## Cttnbp2nl (CTTNBP2 N-terminal-like protein) in Mus musculus

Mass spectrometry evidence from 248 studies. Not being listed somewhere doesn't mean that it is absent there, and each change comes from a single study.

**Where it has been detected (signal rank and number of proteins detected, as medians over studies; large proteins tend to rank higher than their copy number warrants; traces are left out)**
* cardiac endothelial cells | no. 470 of 2100 (1 study)
* podocytes | no. 1000 of 7400 (1 study)
* J774A.1 cells (Mus musculus with Mycobacterium smegmatis) | no. 250 of 430 (1 study)
* liver sinusoidal endothelial cells | no. 980 of 6500 (1 study)
* glomeruli | no. 1400 of 9700 (1 study)
* embryo head | no. 1300 of 7400 (1 study)
* ML-1 cells | no. 1400 of 7000 (1 study)
* cortical neurons (Mus musculus with West Nile virus) | no. 1200 of 4800 (1 study)
* peripheral nerve | no. 990 of 2900 (1 study)
* cortical astrocytes | no. 1700 of 6500 (1 study)
* renal proximal tubule cells | no. 990 of 2000 (1 study)
* glomerular endothelial cells | no. 1400 of 4000 (1 study)
* primary neurons | no. 2100 of 9200 (1 study)
* posterior presomitic mesoderm | no. 1900 of 7400 (1 study)
* liver endothelial cells | no. 1500 of 4100 (1 study)
* spinal cord neural stem cells | no. 1700 of 5400 (1 study)
* mIMCD-3 cells | no. 1600 of 5100 (2 studies, 1600 to 1700)
* pancreatic cancer organoids | no. 1700 of 5100 (1 study)
* B16-F10 cells | no. 2000 of 7400 (1 study)
* tenocytes | no. 1900 of 6200 (1 study)
* glomerulus | no. 1900 of 6300 (3 studies, 1700 to 3300)
* E0771 cells | no. 1900 of 6000 (1 study)
* bone marrow-derived macrophages | no. 1900 of 6100 (9 studies, middle half 1700 to 2500)
* cultured microglia | no. 2100 of 7000 (1 study)
* late 2-cell embryo | no. 1800 of 5200 (2 studies, 1700 to 1900)
* NIH-3T3 cells | no. 1900 of 5700 (5 studies, 400 to 3200)
* anterior presomitic mesoderm | no. 2100 of 7500 (1 study)
* somites | no. 2200 of 7500 (1 study)
* kidney glomerulus | no. 2400 of 8800 (1 study)
* cortical neurons | no. 2000 of 6000 (5 studies, 1200 to 2700)
* CLU177 cells | no. 1700 of 4100 (1 study)
* mammary tumor cells | no. 1400 of 2700 (1 study)
* neocortex | no. 1900 of 5100 (1 study)
* late 1-cell embryo | no. 1900 of 5200 (2 studies, 1600 to 2200)
* J774A.1 cells | no. 1500 of 3200 (2 studies, 250 to 2700)
* bEnd.3 cells | no. 1900 of 5300 (2 studies, 1600 to 2200)
* embryonic cerebral cortex | no. 2100 of 6200 (2 studies, 990 to 3200)
* head | no. 2100 of 5800 (1 study)
* primary myoblasts | no. 2100 of 6000 (1 study)
* spinal cord stem cell cultures | no. 1900 of 4900 (1 study)
* small cell lung cancer cells | no. 2100 of 5700 (1 study)
* immortalized macrophages | no. 1600 of 3400 (2 studies, 1200 to 2000)
* MH22a cells | no. 2200 of 6300 (1 study)
* neural stem cells | no. 2300 of 6500 (2 studies, 2200 to 2300)
* fibroblasts | no. 2500 of 7900 (1 study)
* visceral adipose tissue | no. 2700 of 8700 (1 study)
* intestinal crypts | no. 1800 of 3800 (2 studies, 1600 to 1900)
* lung fibroblasts | no. 2400 of 7100 (1 study)
* LLC cells | no. 2100 of 5500 (1 study)
* colon epithelium (Mus musculus with Citrobacter rodentium) | no. 2300 of 6300 (1 study)
* dorsal root ganglion | no. 2600 of 7900 (3 studies, 2400 to 3500)
* embryonic fibroblasts | no. 2500 of 6400 (19 studies, middle half 2000 to 2800)
* lung | no. 2400 of 6000 (16 studies, middle half 1900 to 2700)
* subcutaneous adipose tissue | no. 2900 of 8700 (1 study)
* colon epithelial cells | no. 2400 of 5800 (4 studies, 1300 to 3300)
* macrophages | no. 2300 of 5500 (2 studies, 1500 to 3200)
* kidney medullary cells | no. 2000 of 4200 (1 study)
* brown adipose tissue | no. 2800 of 7900 (1 study)
* NSC-34 cells | no. 2600 of 6300 (1 study)
* LM3 cells | no. 2500 of 5800 (1 study)
* BV-2 cells | no. 2800 of 7100 (2 studies, 1500 to 4100)
* reprogrammed hepatocytes | no. 2100 of 3800 (1 study)
* alveolar macrophages | no. 2100 of 4000 (1 study)
* ovary | no. 3000 of 7900 (1 study)
* thoracic aorta | no. 3000 of 7900 (1 study)
* B16 cells | no. 2600 of 5600 (1 study)
* microglia | no. 2800 of 6300 (7 studies, 1800 to 3700)
* Neuro-2a cells | no. 3000 of 7200 (2 studies, 2000 to 3900)
* MPC3 cells | no. 1700 of 2500 (1 study)
* paw skin | no. 2900 of 6900 (2 studies, 2100 to 3700)
* spinal cord macrophages | no. 3200 of 8400 (1 study)
* cardiac outflow tract | no. 2800 of 6200 (1 study)
* N9 microglia | no. 2800 of 6300 (1 study)
* muscle stem cells | no. 2900 of 6900 (1 study)
* neuroblastoma tumor | no. 3200 of 8200 (2 studies, 1800 to 4700)
* Hoxb8-derived macrophages | no. 2600 of 5100 (2 studies, 2200 to 2900)
* C2C12 cells | no. 2800 of 6100 (2 studies, 2500 to 3100)
* diaphragm | no. 2800 of 6100 (1 study)
* brain endothelial cells | no. 2400 of 4300 (2 studies, 1700 to 3000)
* RAW264.7 cells (Mus musculus with Streptococcus suis) | no. 1900 of 2800 (1 study)
* mesangial cells | no. 2200 of 3500 (1 study)
* pancreatic cancer cells | no. 3100 of 7100 (1 study)
* BMA3.1A7 cells | no. 2800 of 5500 (1 study)
* sciatic nerve | no. 3000 of 6400 (5 studies, 1200 to 3800)
* RAW264.7 cells | no. 2700 of 5100 (4 studies, 1200 to 3300)
* colon (Mus musculus with Citrobacter rodentium) | no. 2600 of 4700 (1 study)
* pericytes | no. 2700 of 5000 (1 study)
* heart | no. 2800 of 5400 (4 studies, 2300 to 4100)
* lung tumor | no. 2800 of 5500 (1 study)
* iKras PDAC cells | no. 2700 of 5100 (1 study)
* MII oocytes | no. 2800 of 5200 (2 studies, 2300 to 3200)
* aorta | no. 2600 of 4800 (1 study)
* immortalized bone marrow-derived macrophages | no. 2500 of 4400 (3 studies, 2400 to 3200)
* large intestine | no. 3300 of 7300 (1 study)
* osteoclasts | no. 2300 of 3400 (1 study)
* striatum | no. 3500 of 7800 (3 studies, 3400 to 5300)
* hippocampal neurons | no. 3400 of 7300 (2 studies, 3200 to 3600)
* kidney | no. 3500 of 7500 (4 studies, 2300 to 4900)
* IMG microglial cells | no. 3600 of 7700 (2 studies, 3500 to 3600)
* cortico-hippocampal neurons | no. 2500 of 3800 (1 study)
* liver-recruited macrophages | no. 2800 of 4600 (1 study)
* embryo | no. 3000 of 5400 (2 studies, 2700 to 3300)
* cortical cultures | no. 2600 of 4200 (1 study)
* retina | no. 3400 of 6800 (2 studies, 3300 to 3400)
* MEF cells | no. 2900 of 5100 (1 study)
* MutuDC cells | no. 3300 of 6400 (1 study)
* NCU10K cells | no. 2500 of 3600 (1 study)
* embryonic stem cells | no. 3200 of 6100 (7 studies, 2300 to 4800)
* brain | no. 3700 of 7600 (7 studies, 2200 to 5000)
* cortical cultures (Mus musculus with Human alphaherpesvirus 1) | no. 2700 of 4100 (1 study)
* spermatogonia | no. 3300 of 5900 (2 studies, 2100 to 4500)
* preosteoclasts | no. 3200 of 5600 (1 study)
* small intestine | no. 3100 of 5200 (1 study)
* cerebellum | no. 3400 of 6000 (3 studies, 820 to 3700)
* forebrain | no. 3800 of 7600 (1 study)
* GT1-7 cells | no. 2900 of 4200 (1 study)
* pancreatic epithelial cells | no. 3300 of 5400 (1 study)
* cancer-associated fibroblasts | no. 3300 of 5500 (1 study)
* skin fibroblasts | no. 3300 of 5400 (1 study)
* bone marrow | no. 3600 of 6200 (1 study)
* gastruloids | no. 3400 of 5500 (1 study)
* Hepa 1-6 cells | no. 4100 of 7800 (1 study)
* colon | no. 4200 of 8200 (4 studies, 2900 to 4900)
* spleen | no. 4100 of 7400 (4 studies, 2000 to 5300)
* hepatocytes | no. 3600 of 5800 (2 studies, 2600 to 4700)
* liver | no. 3800 of 6200 (8 studies, middle half 3100 to 4100)
* intestinal epithelial cells | no. 4100 of 7300 (1 study)
* cerebral cortex | no. 4000 of 7000 (5 studies, 770 to 4500)
* splenic red pulp macrophages | no. 3900 of 6400 (1 study)
* lung adenocarcinoma cells | no. 3600 of 5500 (1 study)
* stomach | no. 4300 of 7700 (2 studies, 3800 to 4800)
* CGR8 cells | no. 3900 of 6000 (1 study)
* MIN6 cells | no. 4600 of 8300 (1 study)
* gonadal adipose tissue | no. 4000 of 6400 (1 study)
* intestine | no. 4500 of 7800 (2 studies, 3600 to 5300)
* gonadal white adipocytes | no. 4500 of 7600 (1 study)
* subcutaneous white adipose tissue | no. 4400 of 7100 (2 studies, 3700 to 5100)
* hepatoma cells | no. 4900 of 8600 (1 study)
* pluripotent stem cells | no. 4700 of 7000 (1 study)
* peritoneal macrophages | no. 4800 of 6800 (1 study)
* thalamus | no. 5600 of 8800 (1 study)

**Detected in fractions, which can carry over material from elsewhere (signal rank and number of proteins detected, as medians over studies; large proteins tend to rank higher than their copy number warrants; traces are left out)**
* RAW264.7 cells, phagosomes | no. 520 of 2800 (1 study)
* small intestinal epithelial cells, cytosol | no. 950 of 4900 (1 study)
* brain endothelial cells, extracellular vesicles | no. 950 of 4900 (1 study)
* small intestinal epithelial cells, membranes | no. 1200 of 6400 (1 study)
* brain microvessels, microvascular fragments | no. 1900 of 9100 (1 study)
* C2C12 cells, cytoplasm | no. 1800 of 6900 (1 study)
* embryonic stem cells, nucleus | no. 1800 of 6700 (1 study)

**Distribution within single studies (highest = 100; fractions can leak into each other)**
* glomerular endothelial cells 100, mesangial cells 38, podocytes 8
* late 1-cell embryo 100, late 2-cell embryo 89, 4-cell embryo 72, MII oocytes 60, down to blastocyst 25
* cultured microglia 100, microglia 36, BV-2 cells 22
* lung 100, spleen 81, large intestine 71, kidney 66, down to brain 39
* paw skin 100, dorsal root ganglion 79, sciatic nerve 40, dorsal spinal cord 25
* fractions of neural stem cells: cytosol 100, whole 83, nucleus 31

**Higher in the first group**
* Compound 27 Elovl1 inhibitor (5 days) vs vehicle — cytoplasmic fraction of bone marrow cells from INR leukemic mice co-cultured with bone marrow endothelial cells — 2× (n=3)
* Compound 27 Elovl1 inhibitor (7 days) vs vehicle — membrane fraction of bone marrow cells from INR leukemic mice co-cultured with bone marrow endothelial cells — 2.8× (n=3)
* lysolecithin lesion at 7 dpi vs no injection — corpus callosum of mice — 1.5× (n=4)
* lysolecithin lesion at 14 dpi vs no injection — corpus callosum of mice — 1.5× (n=5)
* TCR restimulation (4 h) vs unstimulated — cytotoxic CD8+ T cells (CTL) generated in culture from P14 TCR-transgenic mouse lymphocytes — quantified only in TCR 4 h (n=3)
* untreated culture for 12 h vs 0 h — cultured early preimplantation embryos of mice — 2.8× (n=2)
* 24 h of epiblast-like cell induction vs untreated — mouse embryonic stem cells (E14TG2a) differentiated towards epiblast-like cells — 1.8× (n=4)
* 48 h of epiblast-like cell induction vs untreated — mouse embryonic stem cells (E14TG2a) differentiated towards epiblast-like cells — 1.7× (n=4)
* 72 h of epiblast-like cell induction vs untreated — mouse embryonic stem cells (E14TG2a) differentiated towards epiblast-like cells — 2× (n=4)
* serum/LIF steady state vs 2iL ground state — mouse E14Tg2a embryonic stem cells — 2.5× (n=3)
* 2iL to serum/LIF for 7 days vs 2iL — mouse E14Tg2a embryonic stem cells — 2× (n=3)
* wild-type Citrobacter rodentium infection vs uninfected — intestinal epithelial cells isolated from the colon of mice — 1.3× (n=2)
* ischemia-reperfusion injury vs sham, both on control diet — kidney of male mice — 1.6× (n=3)
* ischemia-reperfusion injury vs sham, both on methionine-deprived diet — kidney of male mice — 1.8× (n=3)
* late 1-cell embryo vs MII oocyte — mouse oocytes and preimplantation embryos — 1.7× (n=3)
* CDAHFD vs regular chow — liver of mice — 1.6× (n=6)
* CCl4 vs olive oil control — liver of male C57BL/6 mice — 1.4× (n=3)
* hepatocyte GR knockout vs GFP control, fed at zeitgeber time 14 — liver of adult Nr3c1 fl/fl mice — 4.5× (n=5)
* CpG vs mock — MutuDC dendritic cell line from mouse — 1.7× (n=3)
* valinomycin vs vehicle — mouse NIH-3T3 fibroblasts — 1.5× (n=3)
* cerulein-induced acute pancreatitis vs sham — pancreas of mice — 2× (n=6)
* IL-4 (48 h) vs untreated — mouse RAW264.7 macrophage cell line — 3.5× (n=3, technical repeats)

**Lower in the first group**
* 8-cell embryo vs 4-cell embryo — mouse oocytes and preimplantation embryos — 1.8× (n=3)
* trametinib plus nintedanib (7 days) vs untreated — secreted proteins in concentrated culture supernatant of mouse 9091 pancreatic cancer cells — 2.1× (n=3)
* 4 weeks vs 1 week of age — brain of C57BL/6J mice — 2.2× (n=9)
* Zbed6 knockout vs wild type — C2C12 mouse myoblast cells — 1.8×
* CRM12 C. rodentium-attached cells (6 dpi) vs uninfected — EpCAM+ colonic epithelial cells sorted from distal colon of C57BL/6 mice — 1.3× (n=3)
* CYLD-deficient vs wild-type, day 4 of reprogramming — mouse embryonic fibroblasts and early iPSC colonies during reprogramming with Yamanaka factors — 1.8× (n=3)
* day 3 vs day 0 of reprogramming, wild-type — mouse embryonic fibroblasts and early iPSC colonies during reprogramming with Yamanaka factors — 1.9× (n=3)
* cycloheximide (9 h) vs untreated (9 h) — cultured early preimplantation embryos of mice — 2.9× (n=2)
* cycloheximide (12 h) vs untreated (12 h) — cultured early preimplantation embryos of mice — 3.1× (n=2)
* Kras G12D induction (doxycycline 24 h) vs uninduced — RNA-crosslinked protein interface fraction (OOPS) of mouse iKras pancreatic ductal adenocarcinoma cells — 1.7× (n=6)
* 4 weeks vs 1 week of age — kidney of C57BL/6J mice — 2.1× (n=10)
* NPLC0393 vs no NPLC0393, both with CCl4 — liver of male C57BL/6 mice — 1.3× (n=3)
* osmotic stress (sucrose 450 mosm/L, 24 h) vs control medium, both mock transfected — mouse embryonic fibroblast (MEF) cells — 2.1× (n=5)
* osmotic stress (sucrose 450 mosm/L, 24 h) vs control medium, both Bpgm knockdown — mouse embryonic fibroblast (MEF) cells — 1.8× (n=5)
* 24 h 2D culture of primary hepatocytes vs whole liver — primary hepatocytes isolated from liver of adult male C57BL/6NTac mice and 2D-cultured vs liver of adult male C57BL/6NTac mice — quantified only in Liver (n=8)

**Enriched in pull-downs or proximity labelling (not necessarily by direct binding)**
* astrocyte TurboID pull-down vs tdTomato control pull-down, both LPS-injected — streptavidin pull-downs of biotinylated proteins from cortex of adult mice with astrocyte-specific AAV expression — quantified only in TurboID LPS (n=3)
* anti-GR pull-down vs IgG pull-down, in wild-type cells — anti-GR ChIP pull-downs from mouse embryonic fibroblasts — 61× (n=3)
* BirA*-LPP proximity labelling vs BirA* alone — streptavidin pull-downs of biotinylated proteins from mouse im-PSC-C2 pancreatic fibroblasts — quantified only in LPP bait (n=3)
* BirA*-PDLIM5 proximity labelling vs BirA* control — streptavidin pull-downs of biotinylated proteins from mouse im-PSC-C2 pancreatic fibroblasts — quantified only in PDLIM5 bait (n=3)
* BirA*-palladin proximity labelling vs BirA* control — streptavidin pull-downs of biotinylated proteins from mouse im-PSC-C2 pancreatic fibroblasts — quantified only in Palladin bait (n=3)
* BirA*-ponsin proximity labelling vs BirA* alone — streptavidin pull-downs of biotinylated proteins from mouse im-PSC-C2 pancreatic fibroblasts — quantified only in Ponsin bait (n=3); this study has 3 more such comparisons
* HOXA5 pull-down vs IgG control — chromatin immunoprecipitates from formaldehyde-crosslinked lung of C57BL/6N mice — quantified only in HOXA5 (n=4)
* R3 peptide pull-down vs A3 control peptide pull-down — pull-downs with biotinylated peptides from sciatic nerve axoplasm of mice — quantified only in R3 peptide (n=3)
* R4 peptide pull-down vs N4 control peptide pull-down — pull-downs with biotinylated peptides from sciatic nerve axoplasm of mice — quantified only in R4 peptide (n=3)
* anti-PRDM9 antibody IP vs rabbit serum mock IP — immunoprecipitates from nuclear extracts of mouse testis — quantified only in anti-PRDM9 IP (n=3)

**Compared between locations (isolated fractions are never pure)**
* dorsal spinal cord vs dorsal root ganglia — Mus musculus — 3.1× lower (n=6)
* kidney vs brain — Mus musculus — 1.4× higher (n=2)
* kidney vs liver, ZT7 — Mus musculus nuclear extract — 1.6× higher (n=3)
* lung vs liver, ZT7 — Mus musculus nuclear extract — 5× higher (n=3)
* lung vs liver, ZT10 — Mus musculus nuclear extract — 3.9× higher (n=3)
* mesangial cells vs endothelial cells — Mus musculus — 2.6× lower (n=5)
* nucleus vs whole cell input — mouse neural stem cells — 2.6× lower (n=4)
* nucleus vs cytosol — mouse neural stem cells — 3.3× lower (n=4)
* podocytes vs endothelial cells — Mus musculus — 13× lower (n=5)

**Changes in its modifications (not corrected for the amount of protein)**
* S481 phosphorylation (Q99LJ0): 24 h of epiblast-like cell induction vs untreated — mouse embryonic stem cells (E14TG2a) differentiated towards epiblast-like cells — 4.3× higher (n=4)
* S481 phosphorylation (Q99LJ0): 72 h of epiblast-like cell induction vs untreated — mouse embryonic stem cells (E14TG2a) differentiated towards epiblast-like cells — 3.1× higher (n=4)
* S481 phosphorylation (Q99LJ0): 32 °C vs 37 °C, both in 350 mOsm/l medium — quiescent primary lung fibroblasts from mice, grown to confluence in culture — 2.3× higher (n=2)
* S481 phosphorylation (Q99LJ0): Fgfr2 lacking exon 18 overexpression vs GFP — mouse NMuMG mammary epithelial cells stably expressing the indicated construct — 1.6× higher (n=4)
* S484 phosphorylation (Q99LJ0): dexamethasone vs untreated, both insulin-stimulated — mouse 3T3-L1 adipocytes differentiated in culture — 3× lower (n=4)
* S484 phosphorylation (Q99LJ0): TNF vs untreated, both insulin-stimulated — mouse 3T3-L1 adipocytes differentiated in culture — 3.7× higher (n=4)
* S484 phosphorylation (Q99LJ0): 32 °C vs 37 °C, both in 350 mOsm/l medium — quiescent primary lung fibroblasts from mice, grown to confluence in culture — 1.7× higher (n=2)
* S488 phosphorylation (Q99LJ0): LY2090314 (100 nM, 20 min) vs DMSO — mouse 3T3-L1 adipocytes differentiated in culture — 3.3× higher (n=4)
* S488 phosphorylation (Q99LJ0): chronic insulin vs untreated, both insulin-stimulated — mouse 3T3-L1 adipocytes differentiated in culture — 1.9× higher (n=4)
* S488 phosphorylation (Q99LJ0): TNF vs untreated, both insulin-stimulated — mouse 3T3-L1 adipocytes differentiated in culture — 1.9× higher (n=4)
* S488 phosphorylation (Q99LJ0): 32 °C vs 37 °C, both in 350 mOsm/l medium — quiescent primary lung fibroblasts from mice, grown to confluence in culture — 1.9× higher (n=2)
* S522 phosphorylation (Q99LJ0): TNF vs untreated, both unstimulated — mouse 3T3-L1 adipocytes differentiated in culture — 1.8× higher (n=4)
* S522 phosphorylation (Q99LJ0): p38a deletion (4-hydroxytamoxifen) vs ethanol vehicle — mouse mammary tumour cells with a conditional p38a (Mapk14) allele, SILAC-labelled cultures, phosphopeptide-enriched — 2.3× higher (n=7)
* S522 phosphorylation (Q99LJ0): Fgfr2 lacking exon 18 overexpression vs GFP — mouse NMuMG mammary epithelial cells stably expressing the indicated construct — 2.1× higher (n=4)
* S522 phosphorylation (Q99LJ0): Fgfr2 lacking exon 18 vs full-length Fgfr2 — mouse NMuMG mammary epithelial cells stably expressing the indicated construct — 1.7× higher (n=4)
* S522 phosphorylation (Q99LJ0): Fgfr2 lacking exon 18 fused to Bicc1 vs full-length Fgfr2 fused to Bicc1 — mouse NMuMG mammary epithelial cells stably expressing the indicated construct — 1.5× higher (n=3)
* S540 phosphorylation (Q99LJ0): day 3 vs day 1 after plating, Erk1 R84S — mouse NIH3T3 cell clones stably expressing human Erk1 — 3.4× lower (n=3)
* S548 phosphorylation (Q99LJ0): pilocarpine-induced status epilepticus vs mock treatment, both 4 h after, diazepam given to both — hippocampus of adult male C57BL/6N mice — 1.4× higher (n=4)
* S548 phosphorylation (Q99LJ0): pilocarpine-induced status epilepticus vs mock treatment, both 24 h after, diazepam given to both — hippocampus of adult male C57BL/6N mice — 1.8× higher (n=4)
* S556 phosphorylation (Q99LJ0): HBSS starvation (1 h) vs fed DMEM, in ULK1-re-expressing cells — ULK1/ULK2 double knockout mouse embryonic fibroblasts — 1.9× lower (n=5)
* S556 phosphorylation (Q99LJ0): 5 min of epiblast-like cell induction vs untreated — mouse embryonic stem cells (E14TG2a) differentiated towards epiblast-like cells — 5.7× higher (n=4)
* S556 phosphorylation (Q99LJ0): 30 min of epiblast-like cell induction vs untreated — mouse embryonic stem cells (E14TG2a) differentiated towards epiblast-like cells — 5.8× higher (n=4)
* S556 phosphorylation (Q99LJ0): 1 h of epiblast-like cell induction vs untreated — mouse embryonic stem cells (E14TG2a) differentiated towards epiblast-like cells — 6.4× higher (n=4)
* S556 phosphorylation (Q99LJ0): Fgfr2 lacking exon 18 fused to Bicc1 vs full-length Fgfr2 fused to Bicc1 — mouse NMuMG mammary epithelial cells stably expressing the indicated construct — 1.6× higher (n=3)
* S559 phosphorylation (Q99LJ0): HBSS starvation (1 h) vs fed DMEM, in ULK1-re-expressing cells — ULK1/ULK2 double knockout mouse embryonic fibroblasts — 2.5× lower (n=5)
* S559 phosphorylation (Q99LJ0): 30 min of epiblast-like cell induction vs untreated — mouse embryonic stem cells (E14TG2a) differentiated towards epiblast-like cells — 13× higher (n=4)
* S559 phosphorylation (Q99LJ0): 1 h of epiblast-like cell induction vs untreated — mouse embryonic stem cells (E14TG2a) differentiated towards epiblast-like cells — 11× higher (n=4)
* S559 phosphorylation (Q99LJ0): 72 h of epiblast-like cell induction vs untreated — mouse embryonic stem cells (E14TG2a) differentiated towards epiblast-like cells — 2.9× higher (n=4)
* S559 phosphorylation (Q99LJ0): p38a deletion (4-hydroxytamoxifen) vs ethanol vehicle — mouse mammary tumour cells with a conditional p38a (Mapk14) allele, SILAC-labelled cultures, phosphopeptide-enriched — 1.7× higher (n=7)
* S559 phosphorylation (Q99LJ0): Fgfr2 lacking exon 18 vs full-length Fgfr2 — mouse NMuMG mammary epithelial cells stably expressing the indicated construct — quantified only in Fgfr2-dE18 (n=4)
* S559 and/or S562 phosphorylation (Q99LJ0): 4OHT induction of cRAF-ErT2 (2 h) vs non-induced, both with DMSO — Erk1-knockout, Erk2-null mouse embryonic stem cells expressing analogue-sensitive Erk2 Q103A and inducible cRAF-ErT2 — 3.9× higher (n=3)
* S559 and/or S562 phosphorylation (Q99LJ0): 1-NM-PP1 vs DMSO pretreatment, both with 4OHT induction — Erk1-knockout, Erk2-null mouse embryonic stem cells expressing analogue-sensitive Erk2 Q103A and inducible cRAF-ErT2 — 2.6× lower (n=3)
* S562 phosphorylation (Q99LJ0): insulin (100 nM, 10 min) vs no insulin, in control cells — mouse 3T3-L1 adipocytes differentiated in culture — 19× higher (n=6)
* S562 phosphorylation (Q99LJ0): insulin (100 nM, 10 min) vs no insulin, in chronic insulin-treated cells — mouse 3T3-L1 adipocytes differentiated in culture — 5.7× higher (n=4)
* S562 phosphorylation (Q99LJ0): insulin (100 nM, 10 min) vs no insulin, in TNF-treated cells — mouse 3T3-L1 adipocytes differentiated in culture — 5.5× higher (n=4)
* S562 phosphorylation (Q99LJ0): HBSS starvation (1 h) vs fed DMEM, in ULK1-re-expressing cells — ULK1/ULK2 double knockout mouse embryonic fibroblasts — 2.9× lower (n=5)
* S562 phosphorylation (Q99LJ0): 5 min of epiblast-like cell induction vs untreated — mouse embryonic stem cells (E14TG2a) differentiated towards epiblast-like cells — 7.3× higher (n=4)
* S562 phosphorylation (Q99LJ0): 30 min of epiblast-like cell induction vs untreated — mouse embryonic stem cells (E14TG2a) differentiated towards epiblast-like cells — 8.1× higher (n=4)
* S562 phosphorylation (Q99LJ0): 1 h of epiblast-like cell induction vs untreated — mouse embryonic stem cells (E14TG2a) differentiated towards epiblast-like cells — 6.5× higher (n=4)
* S562 phosphorylation (UID90476): 0.1 Gy X-rays vs unirradiated, 24 h after irradiation — mouse IB10 embryonic stem cells — 2× higher (n=6)
* S562 phosphorylation (Q99LJ0): day 3 vs day 1 after plating, Erk1 R84H — mouse NIH3T3 cell clones stably expressing human Erk1 — 2.8× lower (n=3)
* S562 phosphorylation (Q99LJ0): day 3 vs day 1 after plating, Erk1 R84S — mouse NIH3T3 cell clones stably expressing human Erk1 — 3.1× lower (n=3)
* S562 phosphorylation (Q99LJ0): BVD-523 vs no inhibitor, wild-type Erk1, day 3 — mouse NIH3T3 cell clones stably expressing human Erk1 — 6.4× lower (n=3)
* S562 phosphorylation (Q99LJ0): BVD-523 vs no inhibitor, Erk1 R84S, day 3 — mouse NIH3T3 cell clones stably expressing human Erk1 — 3.5× lower (n=3)
* S562 phosphorylation (Q99LJ0): Fgfr2 lacking exon 18 vs full-length Fgfr2 — mouse NMuMG mammary epithelial cells stably expressing the indicated construct — quantified only in Fgfr2-dE18 (n=4)
* S562 and/or S567 phosphorylation (Q99LJ0): BCNU and auranofin (2 h) vs untreated, both stimulated with insulin — 3T3-L1 adipocytes differentiated in culture from fibroblasts — 1.7× higher (n=4)
* S567 phosphorylation (Q99LJ0): insulin (100 nM, 10 min) vs no insulin, in chronic insulin-treated cells — mouse 3T3-L1 adipocytes differentiated in culture — 10× higher (n=4)
* S567 phosphorylation (Q99LJ0): insulin (100 nM, 10 min) vs no insulin, in MPQ-treated cells — mouse 3T3-L1 adipocytes differentiated in culture — 28× higher (n=4)
* S567 phosphorylation (Q99LJ0): HBSS starvation (1 h) vs fed DMEM, in ULK1-re-expressing cells — ULK1/ULK2 double knockout mouse embryonic fibroblasts — 1.7× higher (n=5)
* S567 phosphorylation (Q99LJ0): 5 min of epiblast-like cell induction vs untreated — mouse embryonic stem cells (E14TG2a) differentiated towards epiblast-like cells — 7.4× higher (n=4)
* S567 phosphorylation (Q99LJ0): 30 min of epiblast-like cell induction vs untreated — mouse embryonic stem cells (E14TG2a) differentiated towards epiblast-like cells — 6.8× higher (n=4)
* S567 phosphorylation (Q99LJ0): 1 h of epiblast-like cell induction vs untreated — mouse embryonic stem cells (E14TG2a) differentiated towards epiblast-like cells — 5.6× higher (n=4)
* S567 phosphorylation (Q99LJ0): 4OHT induction of cRAF-ErT2 (2 h) vs non-induced, both with DMSO — Erk1-knockout, Erk2-null mouse embryonic stem cells expressing analogue-sensitive Erk2 Q103A and inducible cRAF-ErT2 — 3.8× higher (n=3)
* S567 phosphorylation (Q99LJ0): 1-NM-PP1 vs DMSO pretreatment, both with 4OHT induction — Erk1-knockout, Erk2-null mouse embryonic stem cells expressing analogue-sensitive Erk2 Q103A and inducible cRAF-ErT2 — 2.8× lower (n=3)
* S567 phosphorylation (Q99LJ0): 32 °C vs 37 °C, both in 350 mOsm/l medium — quiescent primary lung fibroblasts from mice, grown to confluence in culture — 1.4× higher (n=2)
* S567 phosphorylation (Q99LJ0): Fgfr2 lacking exon 18 overexpression vs GFP — mouse NMuMG mammary epithelial cells stably expressing the indicated construct — 1.6× higher (n=4)
* Y532 phosphotyrosine (Q99LJ0): Fgfr2 lacking exon 18 vs full-length Fgfr2 — mouse NMuMG mammary epithelial cells stably expressing the indicated construct — 2.1× higher (n=3)